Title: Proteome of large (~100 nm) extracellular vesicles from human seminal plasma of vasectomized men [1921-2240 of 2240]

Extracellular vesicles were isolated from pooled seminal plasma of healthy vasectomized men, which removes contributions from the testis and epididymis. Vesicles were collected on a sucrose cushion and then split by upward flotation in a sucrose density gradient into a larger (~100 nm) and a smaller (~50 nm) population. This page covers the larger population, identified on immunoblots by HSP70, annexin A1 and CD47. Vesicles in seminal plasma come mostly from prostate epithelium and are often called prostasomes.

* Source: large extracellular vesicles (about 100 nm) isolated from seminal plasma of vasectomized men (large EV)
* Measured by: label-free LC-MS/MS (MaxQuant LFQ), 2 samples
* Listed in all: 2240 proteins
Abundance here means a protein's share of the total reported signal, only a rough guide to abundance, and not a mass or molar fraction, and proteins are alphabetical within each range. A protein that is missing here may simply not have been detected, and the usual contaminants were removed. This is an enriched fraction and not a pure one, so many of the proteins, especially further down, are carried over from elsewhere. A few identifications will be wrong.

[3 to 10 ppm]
* ADD1 (Alpha-adducin) [usual location: cytoplasm and cytoskeleton]
* ADO (2-aminoethanethiol dioxygenase)
* AFAP1L2 (Actin filament-associated protein 1-like 2) [usual location: cytoplasm]
* AFTPH (Aftiphilin) [usual location: cytoplasm and perinuclear region]
* AGO1 (Protein argonaute-1) [usual location: cytoplasm and p-body]
* AKTIP (AKT-interacting protein) [usual location: cytoplasm and cell membrane]
* AMDHD2 (N-acetylglucosamine-6-phosphate deacetylase)
* AP2A1 (AP-2 complex subunit alpha-1) [usual location: cell membrane and membrane]
* APIP (Methylthioribulose-1-phosphate dehydratase) [usual location: cytoplasm]
* ARAP1 (Arf-GAP with Rho-GAP domain, ANK repeat and PH domain-containing protein 1) [usual location: cytoplasm and Golgi]
* ARF5 (ADP-ribosylation factor 5) [usual location: Golgi and cytoplasm]
* ARFGEF1 (Brefeldin A-inhibited guanine nucleotide-exchange protein 1) [usual location: cytoplasm and perinuclear region]
* ARFIP1 (Arfaptin-1) [usual location: Golgi]
* ARHGAP27 (Rho GTPase-activating protein 27) [usual location: cytoplasm and membrane]
* ARHGEF16 (Rho guanine nucleotide exchange factor 16) [usual location: cytoplasm]
* ARHGEF5 (Rho guanine nucleotide exchange factor 5) [usual location: cytoplasm and nucleus]
* ARIH1 (E3 ubiquitin-protein ligase ARIH1) [usual location: cytoplasm and nucleus]
* ARMT1 (Damage-control phosphatase ARMT1)
* ARRDC1 (Arrestin domain-containing protein 1) [usual location: cell membrane]
* ASS1 (Argininosuccinate synthase) [usual location: cytoplasm and cytosol]
* BGN (Biglycan) [usual location: secreted and extracellular space]
* BLMH (Bleomycin hydrolase) [usual location: cytoplasm and cytoplasmic granule]
* BLOC1S1 (Biogenesis of lysosome-related organelles complex 1 subunit 1) [usual location: mitochondrion and cytoplasm]
* BLOC1S3 (Biogenesis of lysosome-related organelles complex 1 subunit 3) [usual location: cytoplasm]
* BLOC1S4 (Biogenesis of lysosome-related organelles complex 1 subunit 4) [usual location: cytoplasm]
* BLOC1S5 (Biogenesis of lysosome-related organelles complex 1 subunit 5)
* BLTP3A (Bridge-like lipid transfer protein family member 3A) [usual location: late endosome]
* BTD (Biotinidase) [usual location: secreted and extracellular space]
* C1orf198 (Uncharacterized protein C1orf198) [usual location: cytoplasm]
* C7orf25 (UPF0415 protein C7orf25)
* CA2 (Carbonic anhydrase 2) [usual location: cytoplasm and cell membrane]
* CALR (Calreticulin) [usual location: endoplasmic reticulum and cytoplasm]
* CHM (Rab proteins geranylgeranyltransferase component A 1) [usual location: cytoplasm and cytosol]
* COG2 (Conserved oligomeric Golgi complex subunit 2) [usual location: Golgi]
* COG3 (Conserved oligomeric Golgi complex subunit 3) [usual location: Golgi]
* COLEC12 (Collectin-12) [usual location: membrane]
* COMMD4 (COMM domain-containing protein 4) [usual location: cytoplasm and nucleus]
* COMMD5 (COMM domain-containing protein 5) [usual location: cytoplasm and nucleus]
* COPS5 (COP9 signalosome complex subunit 5) [usual location: cytoplasm and cytosol]
* COPS7A (COP9 signalosome complex subunit 7a) [usual location: cytoplasm and nucleus]
* CTNND1 (Catenin delta-1) [usual location: cell junction and adherens junction]
* CTSL (Procathepsin L) [usual location: lysosome and apical cell membrane]
* CUL1 (Cullin-1)
* DCLK3 (Serine/threonine-protein kinase DCLK3) [usual location: cytoplasm and nucleus]
* DGKA (Diacylglycerol kinase alpha) [usual location: cytoplasm and cytosol]
* DHPS (Deoxyhypusine synthase)
* DHRS11 (Dehydrogenase/reductase SDR family member 11) [usual location: secreted]
* DNAJC3 (DnaJ homolog subfamily C member 3) [usual location: endoplasmic reticulum]
* DOCK5 (Dedicator of cytokinesis protein 5) [usual location: cytoplasm and cell membrane]
* DOCK9 (Dedicator of cytokinesis protein 9) [usual location: endomembrane system]
* DTX3L (E3 ubiquitin-protein ligase DTX3L) [usual location: cytoplasm and nucleus]
* DYNLL1 (Dynein light chain 1, cytoplasmic) [usual location: cytoplasm and cytoskeleton]
* EFEMP1 (EGF-containing fibulin-like extracellular matrix protein 1) [usual location: secreted and extracellular space]
* EIF3E (Eukaryotic translation initiation factor 3 subunit E) [usual location: cytoplasm and nucleus]
* EIF4G2 (Eukaryotic translation initiation factor 4 gamma 2)
* EIPR1 (EARP and GARP complex-interacting protein 1) [usual location: Golgi]
* ELP3 (Elongator complex protein 3) [usual location: cytoplasm and nucleus]
* EPB41L4A (Band 4.1-like protein 4A) [usual location: cytoplasm and cytoskeleton]
* EPHA5/EPHA7 (Ephrin type-A receptor 5) [usual location: cell membrane and cell projection]
* FAIM (Fas apoptotic inhibitory molecule 1) [usual location: cytoplasm]
* FAM114A2 (Protein FAM114A2)
* FAM98C (Protein FAM98C)
* FARSB (Phenylalanine--tRNA ligase beta subunit) [usual location: cytoplasm]
* FBXL15 (F-box/LRR-repeat protein 15) [usual location: cytoplasm]
* FBXL8 (F-box/LRR-repeat protein 8)
* FBXO17 (F-box only protein 17)
* FCHO2 (F-BAR domain only protein 2) [usual location: membrane and clathrin-coated pit]
* FGD4 (FYVE, RhoGEF and PH domain-containing protein 4) [usual location: cytoplasm and cytoskeleton]
* FGGY (FGGY carbohydrate kinase domain-containing protein)
* FHIP1A (FHF complex subunit HOOK-interacting protein 1A)
* FHIT (Bis(5'-adenosyl)-triphosphatase) [usual location: cytoplasm and mitochondrion]
* FUBP3 (Far upstream element-binding protein 3) [usual location: nucleus]
* G3BP2 (Ras GTPase-activating protein-binding protein 2) [usual location: cytoplasm and stress granule]
* GAA (Lysosomal alpha-glucosidase) [usual location: lysosome]
* GEMIN5 (Gem-associated protein 5) [usual location: nucleus and nucleoplasm]
* GLB1 (Beta-galactosidase) [usual location: lysosome and cytoplasm]
* GLG1 (Golgi apparatus protein 1) [usual location: Golgi and cytoplasm]
* GMPS (GMP synthase [glutamine-hydrolyzing]) [usual location: cytoplasm and cytosol]
* GPC6 (Glypican-6) [usual location: cell membrane and secreted]
* GULP1 (PTB domain-containing engulfment adapter protein 1) [usual location: cytoplasm]
* HDAC6 (Protein deacetylase HDAC6) [usual location: cytoplasm and cytoskeleton]
* HECTD4 (HECT domain E3 ubiquitin protein ligase 4)
* HIP1R (Huntingtin-interacting protein 1-related protein) [usual location: cytoplasm and perinuclear region]
* HNRNPF (Heterogeneous nuclear ribonucleoprotein F) [usual location: nucleus and nucleoplasm]
* HPX (Hemopexin) [usual location: secreted]
* HYPK (Huntingtin-interacting protein K) [usual location: nucleus and cytoplasm]
* IGF2R (Cation-independent mannose-6-phosphate receptor) [usual location: Golgi and endosome membrane]
* IMPDH1 (Inosine-5'-monophosphate dehydrogenase 1) [usual location: cytoplasm and nucleus]
* INPP5A (Inositol polyphosphate-5-phosphatase A) [usual location: cell membrane and cell projection]
* IRF9 (Interferon regulatory factor 9) [usual location: cytoplasm and nucleus]
* ISOC1 (Isochorismatase domain-containing protein 1)
* ITGB5 (Integrin beta-5) [usual location: cell membrane]
* KANK1 (KN motif and ankyrin repeat domain-containing protein 1) [usual location: cytoplasm and cell cortex]
* KIF1C (Kinesin-like protein KIF1C) [usual location: cytoplasm and cytoskeleton]
* LGALSL (Galectin-related protein)
* LIMD2 (LIM domain-containing protein 2) [usual location: cytoplasm and nucleus]
* LMO7 (LIM domain only protein 7)
* LPAR3 (Lysophosphatidic acid receptor 3) [usual location: cell membrane]
* MAPK8 (Mitogen-activated protein kinase 8) [usual location: cytoplasm and nucleus]
* MAPKAPK3 (MAP kinase-activated protein kinase 3) [usual location: nucleus and cytoplasm]
* MEGF9 (Multiple epidermal growth factor-like domains protein 9) [usual location: membrane]
* MFGE8 (Lactadherin) [usual location: membrane and secreted]
* MINPP1 (Multiple inositol polyphosphate phosphatase 1) [usual location: endoplasmic reticulum and secreted]
* MOCS3 (Adenylyltransferase and sulfurtransferase MOCS3) [usual location: cytoplasm and cytosol]
* MTMR1 (Phosphatidylinositol-3-phosphate phosphatase MTMR1) [usual location: cell membrane and cytoplasm]
* MTMR2 (Phosphatidylinositol-3,5-bisphosphate 3-phosphatase MTMR2) [usual location: cytoplasm and early endosome membrane]
* MTMR9 (Myotubularin-related protein 9) [usual location: cytoplasm and cell projection]
* MTOR (Serine/threonine-protein kinase mTOR) [usual location: lysosome and endoplasmic reticulum]
* MTR (Methionine synthase) [usual location: cytoplasm]
* MYH8/MYH1/MYH2 (Myosin-8) [usual location: cytoplasm and myofibril]
* MYO9B (Unconventional myosin-IXb) [usual location: cytoplasm and cell cortex]
* NAA15/NAA16 (N-alpha-acetyltransferase 15, NatA auxiliary subunit) [usual location: cytoplasm and nucleus]
* NBEAL1 (Neurobeachin-like protein 1)
* NCSTN (Nicastrin) [usual location: membrane and cytoplasmic vesicle membrane]
* NFKBIE (NF-kappa-B inhibitor epsilon) [usual location: cytoplasm]
* NMT1 (Glycylpeptide N-tetradecanoyltransferase 1) [usual location: cytoplasm and cytosol]
* NRBP1 (Nuclear receptor-binding protein) [usual location: cytoplasm and cell cortex]
* NXN (Nucleoredoxin) [usual location: cytoplasm and cytosol]
* OARD1 (ADP-ribose glycohydrolase OARD1) [usual location: nucleus and nucleoplasm]
* OGFR (Opioid growth factor receptor) [usual location: cytoplasm and nucleus]
* OPTN (Optineurin) [usual location: cytoplasm and perinuclear region]
* PABPC4 (Polyadenylate-binding protein 4) [usual location: cytoplasm]
* PARD6B (Partitioning defective 6 homolog beta) [usual location: cytoplasm and cell membrane]
* PARVA (Alpha-parvin) [usual location: cell junction and focal adhesion]
* PDE9A (High affinity cGMP-specific 3',5'-cyclic phosphodiesterase 9A) [usual location: cell projection and ruffle membrane]
* PHKG2/PHKG1 (Phosphorylase b kinase gamma catalytic chain, liver/testis isoform)
* PHYKPL (5-phosphohydroxy-L-lysine phospho-lyase) [usual location: mitochondrion]
* PI4KB (Phosphatidylinositol 4-kinase beta) [usual location: endomembrane system and mitochondrion]
* PJA2 (E3 ubiquitin-protein ligase Praja-2) [usual location: cytoplasm and cell membrane]
* PKP1 (Plakophilin-1) [usual location: cell junction and desmosome]
* PLA2G4D (Cytosolic phospholipase A2 delta) [usual location: cytoplasm and cytosol]
* PLEKHF1 (Pleckstrin homology domain-containing family F member 1) [usual location: nucleus and cytoplasm]
* PLG (Plasminogen) [usual location: secreted]
* POLR2B (DNA-directed RNA polymerase II subunit RPB2) [usual location: nucleus]
* PPM1F (Protein phosphatase 1F)
* PRDX4 (Peroxiredoxin-4) [usual location: cytoplasm and endoplasmic reticulum]
* PRKD2 (Serine/threonine-protein kinase D2) [usual location: cytoplasm and cell membrane]
* PROM2 (Prominin-2) [usual location: apical cell membrane and basolateral cell membrane]
* PSMB3 (Proteasome subunit beta type-3) [usual location: cytoplasm and nucleus]
* PSMD8 (26S proteasome non-ATPase regulatory subunit 8)
* PTK2 (Focal adhesion kinase 1) [usual location: cell junction and focal adhesion]
* RAB24 (Ras-related protein Rab-24) [usual location: cytoplasm and cytosol]
* RAB3GAP1 (Rab3 GTPase-activating protein catalytic subunit) [usual location: cytoplasm and endoplasmic reticulum]
* RALBP1 (RalA-binding protein 1) [usual location: cell membrane and cytoplasm]
* RALGAPA2 (Ral GTPase-activating protein subunit alpha-2) [usual location: cytoplasm]
* RANBP9 (Ran-binding protein 9) [usual location: cytoplasm and nucleus]
* RPL36AL/RPL36A (Ribosomal protein eL42-like) [usual location: cytoplasm]
* SCAMP3 (Secretory carrier-associated membrane protein 3) [usual location: membrane]
* SDF4 (45 kDa calcium-binding protein) [usual location: Golgi and cytoplasm]
* SEMA3D (Semaphorin-3D) [usual location: secreted]
* SEMA4B (Semaphorin-4B) [usual location: membrane]
* SEPSECS (O-phosphoseryl-tRNA(Sec) selenium transferase) [usual location: cytoplasm]
* SEPTIN10 (Septin-10) [usual location: cytoplasm and cytoskeleton]
* SH3BP5L (SH3 domain-binding protein 5-like)
* SHC1/SHC2/SHC4 (SHC-transforming protein 1) [usual location: cytoplasm and cell junction]
* SHROOM3 (Protein Shroom3) [usual location: cell junction and adherens junction]
* SKIC8 (Superkiller complex protein 8) [usual location: nucleus and cytoplasm]
* SLC12A2 (Solute carrier family 12 member 2) [usual location: basolateral cell membrane]
* SLC7A2 (Cationic amino acid transporter 2) [usual location: cell membrane]
* SMYD5 (Protein-lysine N-trimethyltransferase SMYD5) [usual location: cytoplasm]
* SNAP25 (Synaptosomal-associated protein 25) [usual location: cytoplasm and perinuclear region]
* SNAPIN (SNARE-associated protein Snapin) [usual location: membrane and cytoplasm]
* SNF8 (Vacuolar-sorting protein SNF8) [usual location: cytoplasm and endosome membrane]
* SNUPN (Snurportin-1) [usual location: nucleus and cytoplasm]
* SNX33 (Sorting nexin-33) [usual location: cytoplasm and cytosol]
* SORBS3 (Vinexin) [usual location: cell junction and cytoplasm]
* SOWAHC (Ankyrin repeat domain-containing protein SOWAHC)
* SPAG1 (Sperm-associated antigen 1) [usual location: cytoplasm and dynein axonemal particle]
* SRP19 (Signal recognition particle 19 kDa protein) [usual location: cytoplasm and nucleus]
* SRP72 (Signal recognition particle subunit SRP72) [usual location: cytoplasm and endoplasmic reticulum]
* STK26 (Serine/threonine-protein kinase 26) [usual location: cytoplasm and Golgi]
* STX2 (Syntaxin-2) [usual location: membrane]
* SYNE1 (Nesprin-1) [usual location: nucleus and cytoplasm]
* SYNRG (Synergin gamma) [usual location: cytoplasm and Golgi]
* SZRD1 (SUZ RNA-binding domain-containing)
* TBC1D10B (TBC1 domain family member 10B) [usual location: cytoplasm and cell membrane]
* TBCD (Tubulin-specific chaperone D) [usual location: cell junction and tight junction]
* TBCE (Tubulin-specific chaperone E) [usual location: cytoplasm and cytoskeleton]
* TESC (Calcineurin B homologous protein 3) [usual location: nucleus and cytoplasm]
* TFF3 (Trefoil factor 3) [usual location: secreted and extracellular space]
* THBS1 (Thrombospondin-1) [usual location: secreted and cell surface]
* THBS4 (Thrombospondin-4) [usual location: endoplasmic reticulum and sarcoplasmic reticulum]
* TIAL1 (Nucleolysin TIAR) [usual location: nucleus and cytoplasm]
* TLNRD1 (Talin rod domain-containing protein 1)
* TRAF2 (TNF receptor-associated factor 2) [usual location: cytoplasm]
* TRIP4 (Activating signal cointegrator 1) [usual location: nucleus and cytoplasm]
* TRPM4 (Transient receptor potential cation channel subfamily M member 4) [usual location: cell membrane and endoplasmic reticulum]
* TTR (Transthyretin) [usual location: secreted and cytoplasm]
* TXLNA (Alpha-taxilin)
* TXNDC16 (Thioredoxin domain-containing protein 16) [usual location: secreted and endoplasmic reticulum]
* UBA3 (NEDD8-activating enzyme E1 catalytic subunit)
* UBAP2L (Ubiquitin-associated protein 2-like) [usual location: nucleus and chromosome]
* UFD1 (Ubiquitin recognition factor in ER-associated degradation protein 1) [usual location: nucleus and cytoplasm]
* VPS11 (Vacuolar protein sorting-associated protein 11 homolog) [usual location: endosome and late endosome membrane]
* VPS33B (Vacuolar protein sorting-associated protein 33B) [usual location: late endosome membrane and lysosome]
* VPS35L (VPS35 endosomal protein-sorting factor-like) [usual location: membrane and endosome]
* VSTM2L (V-set and transmembrane domain-containing protein 2-like protein)
* VWA1 (von Willebrand factor A domain-containing protein 1) [usual location: secreted and extracellular space]
* WASF3 (Actin-binding protein WASF3) [usual location: cytoplasm and cytoskeleton]
* WDFY1 (WD repeat and FYVE domain-containing protein 1) [usual location: early endosome]
* WDR11 (WD repeat-containing protein 11) [usual location: cytoplasm and cytoskeleton]
* WIPF2 (WAS/WASL-interacting protein family member 2) [usual location: cytoplasm and cytoskeleton]
* ZC2HC1A (Zinc finger C2HC domain-containing protein 1A)
* ZC3HAV1L (Zinc finger CCCH-type antiviral protein 1-like)
* ZFAND6 (AN1-type zinc finger protein 6) [usual location: cytoplasm]
* ZNF185 (Zinc finger protein 185) [usual location: cytoplasm and cytoskeleton]
* ZYX (Zyxin) [usual location: cytoplasm and cytoskeleton]
* ZZEF1 (Zinc finger ZZ-type and EF-hand domain-containing protein 1)

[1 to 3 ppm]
* ABL1 (Tyrosine-protein kinase ABL1) [usual location: cytoplasm and cytoskeleton]
* ACP2 (Lysosomal acid phosphatase) [usual location: lysosome]
* ANKHD1 (Ankyrin repeat and KH domain-containing protein 1) [usual location: cytoplasm]
* APOA1 (Apolipoprotein A-I) [usual location: secreted]
* ARHGEF10 (Rho guanine nucleotide exchange factor 10)
* ARK2N (Protein ARK2N) [usual location: nucleus]
* ATG4C (Cysteine protease ATG4C) [usual location: cytoplasm]
* BAD (Bcl2-associated agonist of cell death) [usual location: mitochondrion and cytoplasm]
* BCR (Breakpoint cluster region protein) [usual location: postsynaptic density and cell projection]
* BIRC6 (Dual E2 ubiquitin-conjugating enzyme/E3 ubiquitin-protein ligase BIRC6) [usual location: Golgi and endosome]
* C17orf75 (Protein Njmu-R1) [usual location: Golgi and cytoplasmic vesicle]
* CAMSAP3 (Calmodulin-regulated spectrin-associated protein 3) [usual location: cytoplasm and cytoskeleton]
* CCDC186 (Coiled-coil domain-containing protein 186)
* CCDC9 (Coiled-coil domain-containing protein 9)
* CLIP2 (CAP-Gly domain-containing linker protein 2) [usual location: cytoplasm and cytoskeleton]
* CLSTN3 (Calsyntenin-3) [usual location: postsynaptic cell membrane and endoplasmic reticulum]
* CORO7 (Coronin-7) [usual location: Golgi and cytoplasmic vesicle]
* CSNK1A1 (Casein kinase I isoform alpha) [usual location: cytoplasm and cytoskeleton]
* CUEDC1 (CUE domain-containing protein 1)
* CUL2 (Cullin-2) [usual location: nucleus]
* DIS3L2 (DIS3-like exonuclease 2) [usual location: cytoplasm and p-body]
* DNAAF10 (Dynein axonemal assembly factor 10) [usual location: dynein axonemal particle]
* DVL2 (Segment polarity protein dishevelled homolog DVL-2) [usual location: cell membrane and cytoplasm]
* EGLN1 (Egl nine homolog 1) [usual location: cytoplasm and nucleus]
* EHBP1L1 (EH domain-binding protein 1-like protein 1) [usual location: endosome]
* ELMO2 (Engulfment and cell motility protein 2) [usual location: cytoplasm and cytosol]
* ELMO3 (Engulfment and cell motility protein 3) [usual location: cytoplasm]
* EPCAM (Epithelial cell adhesion molecule) [usual location: lateral cell membrane and cell junction]
* EPM2AIP1 (EPM2A-interacting protein 1) [usual location: endoplasmic reticulum]
* ERP29 (Endoplasmic reticulum resident protein 29) [usual location: endoplasmic reticulum and melanosome]
* EVPL (Envoplakin) [usual location: cell junction and desmosome]
* FERMT2 (Fermitin family homolog 2) [usual location: cytoplasm and cell cortex]
* FOXO3 (Forkhead box protein O3) [usual location: cytoplasm and cytosol]
* GREB1 (Protein GREB1) [usual location: membrane]
* GSTCD (Glutathione S-transferase C-terminal domain-containing protein) [usual location: cytoplasm]
* GUCD1 (Protein GUCD1)
* HECTD1 (E3 ubiquitin-protein ligase HECTD1)
* HECTD3 (E3 ubiquitin-protein ligase HECTD3) [usual location: cytoplasm and perinuclear region]
* HMBS (Porphobilinogen deaminase) [usual location: cytoplasm and cytosol]
* HNRNPA1/HNRNPA1L2 (Heterogeneous nuclear ribonucleoprotein A1) [usual location: nucleus and cytoplasm]
* HNRNPH3 (Heterogeneous nuclear ribonucleoprotein H3) [usual location: nucleus]
* IFT74 (Intraflagellar transport protein 74 homolog) [usual location: cell projection and cilium]
* ISCA2 (Iron-sulfur cluster assembly 2 homolog, mitochondrial) [usual location: mitochondrion]
* KPNA4 (Importin subunit alpha-3) [usual location: cytoplasm and nucleus]
* LACTB2 (Endoribonuclease LACTB2) [usual location: mitochondrion]
* LIPG (Endothelial lipase) [usual location: secreted]
* LIPH (Lipase member H) [usual location: secreted and cell membrane]
* LPXN (Leupaxin) [usual location: cytoplasm and cell junction]
* MALT1 (Mucosa-associated lymphoid tissue lymphoma translocation protein 1) [usual location: cytoplasm and perinuclear region]
* MDK (Midkine) [usual location: secreted]
* Mgu (Uroporphyrinogen-III synthase) [usual location: cytoplasm and cytosol]
* MMS19 (MMS19 nucleotide excision repair protein homolog) [usual location: nucleus and cytoplasm]
* MZT2A/MZT2B (Mitotic-spindle organizing protein 2A) [usual location: cytoplasm and cytoskeleton]
* NAPB (Beta-soluble NSF attachment protein) [usual location: membrane]
* NME3 (Nucleoside diphosphate kinase 3) [usual location: mitochondrion and cytoplasm]
* NUP107 (Nuclear pore complex protein Nup107) [usual location: nucleus and nuclear pore complex]
* NUP62 (Nuclear pore glycoprotein p62) [usual location: nucleus and nuclear pore complex]
* OSBPL10 (Oxysterol-binding protein-related protein 10) [usual location: cytoplasm and cytoskeleton]
* PBLD (Phenazine biosynthesis-like domain-containing protein)
* PCNA (Proliferating cell nuclear antigen) [usual location: nucleus]
* PDIA4 (Protein disulfide-isomerase A4) [usual location: endoplasmic reticulum and melanosome]
* PEX1 (Peroxisomal ATPase PEX1) [usual location: cytoplasm and cytosol]
* PHKA2 (Phosphorylase b kinase regulatory subunit alpha, liver isoform) [usual location: cell membrane]
* PIK3CB (Phosphatidylinositol 4,5-bisphosphate 3-kinase catalytic subunit beta isoform) [usual location: cytoplasm and nucleus]
* PIKFYVE (1-phosphatidylinositol 3-phosphate 5-kinase) [usual location: endosome membrane and early endosome membrane]
* PPIH (Peptidyl-prolyl cis-trans isomerase H) [usual location: nucleus and cytoplasm]
* PPIP5K2 (Inositol hexakisphosphate and diphosphoinositol-pentakisphosphate kinase 2) [usual location: cytoplasm and cytosol]
* PTMA (Prothymosin alpha) [usual location: nucleus]
* RARRES1 (Retinoic acid receptor responder protein 1) [usual location: membrane and secreted]
* RBM47 (RNA-binding protein 47) [usual location: nucleus and cytoplasm]
* RBP1 (Retinol-binding protein 1) [usual location: cytoplasm and lipid droplet]
* RIF1 (Telomere-associated protein RIF1) [usual location: nucleus and chromosome]
* RIOK3 (Serine/threonine-protein kinase RIO3) [usual location: cytoplasm]
* RNASET2 (Ribonuclease T2) [usual location: secreted and lysosome]
* RNF144B (E3 ubiquitin-protein ligase RNF144B) [usual location: mitochondrion and cytoplasm]
* RSU1 (Ras suppressor protein 1)
* SEMA4G (Semaphorin-4G) [usual location: cell membrane]
* SIL1 (Nucleotide exchange factor SIL1) [usual location: endoplasmic reticulum]
* ST6GAL1 (Beta-galactoside alpha-2,6-sialyltransferase 1) [usual location: Golgi and secreted]
* STK3/STK4 (Serine/threonine-protein kinase 3) [usual location: cytoplasm and nucleus]
* STRN/STRN3 (Striatin) [usual location: cytoplasm and membrane]
* TAOK1 (Serine/threonine-protein kinase TAO1) [usual location: cytoplasm]
* TLN2 (Talin-2) [usual location: cytoplasm and cell junction]
* TP53BP2 (Apoptosis-stimulating of p53 protein 2) [usual location: cytoplasm and perinuclear region]
* TRAPPC8 (Trafficking protein particle complex subunit 8) [usual location: Golgi]
* TRIM3 (Tripartite motif-containing protein 3) [usual location: cytoplasm and early endosome]
* TRIO (Triple functional domain protein) [usual location: cytoplasm and cell projection]
* TUT7 (Terminal uridylyltransferase 7) [usual location: cytoplasm]
* UBE2F (NEDD8-conjugating enzyme UBE2F)
* UBR1 (E3 ubiquitin-protein ligase UBR1) [usual location: cytoplasm and cytosol]
* VWA5A (von Willebrand factor A domain-containing protein 5A)
* WDR20 (WD repeat-containing protein 20) [usual location: cytoplasm and nucleus]
* XIAP (E3 ubiquitin-protein ligase XIAP) [usual location: cytoplasm and nucleus]

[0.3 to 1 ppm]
* BICD2 (Protein bicaudal D homolog 2) [usual location: Golgi and cytoplasm]
* CLASP1 (CLIP-associating protein 1) [usual location: cytoplasm and cytoskeleton]
* COMMD2 (COMM domain-containing protein 2) [usual location: cytoplasm]
* CP (Ceruloplasmin) [usual location: secreted]
* EVL (Ena/VASP-like protein) [usual location: cytoplasm and cytoskeleton]
* HOOK3 (Protein Hook homolog 3) [usual location: cytoplasm and cytoskeleton]
* MIOS (GATOR2 complex protein MIOS) [usual location: lysosome]
* NUB1 (NEDD8 ultimate buster 1) [usual location: nucleus]
* PAPSS1 (Bifunctional 3'-phosphoadenosine 5'-phosphosulfate synthase 1)
* POLR2J (DNA-directed RNA polymerase II subunit RPB11-a) [usual location: nucleus]
* PSMB9 (Proteasome subunit beta type-9) [usual location: cytoplasm and nucleus]
* RIMS2 (Regulating synaptic membrane exocytosis protein 2) [usual location: cell membrane and synapse]
* RNASEL (2-5A-dependent ribonuclease) [usual location: cytoplasm and mitochondrion]
* SCRN3 (Secernin-3)
* SH3TC1 (SH3 domain and tetratricopeptide repeat-containing protein 1)
* SIRT2 (NAD-dependent protein deacetylase sirtuin-2) [usual location: nucleus and cytoplasm]
* VPS51 (Vacuolar protein sorting-associated protein 51 homolog) [usual location: Golgi and recycling endosome]
* WWC1 (Protein KIBRA) [usual location: cytoplasm and perinuclear region]

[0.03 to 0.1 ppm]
* BCAR1 (Breast cancer anti-estrogen resistance protein 1) [usual location: cell junction and focal adhesion]